Title: Uncharacterized protein (C4B63_6g409), Trypanosoma cruzi

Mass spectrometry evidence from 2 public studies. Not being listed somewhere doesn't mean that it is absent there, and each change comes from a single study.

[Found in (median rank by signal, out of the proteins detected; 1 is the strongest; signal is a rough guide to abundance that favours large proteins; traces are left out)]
  cultured cells — #990 of 3200 (1 study)
  trypomastigotes — #850 of 2300 (1 study)
  cultured cells (Trypanosoma cruzi with Rattus norvegicus) — #2100 of 3100 (1 study)

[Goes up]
  Trypanosoma cruzi Sylvio X10 metacyclic trypomastigotes purified from culture vs Trypanosoma cruzi Sylvio X10 epimastigotes from axenic culture; metacyclic trypomastigotes vs epimastigotes: 4.3× (n=4)
  Trypanosoma cruzi Sylvio X10 cell culture-derived trypomastigotes from infected H9-C2 cardiomyocyte cultures vs Trypanosoma cruzi Sylvio X10 epimastigotes from axenic culture; cell-derived trypomastigotes vs epimastigotes: 3.3× (n=4)